== Macaca fascicularis WDR91 (WD repeat-containing protein 91) ==

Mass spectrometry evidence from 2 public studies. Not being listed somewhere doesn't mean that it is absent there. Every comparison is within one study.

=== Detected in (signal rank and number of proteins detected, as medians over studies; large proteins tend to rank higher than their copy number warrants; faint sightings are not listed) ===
spinal cord: #3200 of 5200 (1 study)
liver: #3000 of 4300 (1 study)
cerebral cortex: #3700 of 5300 (1 study)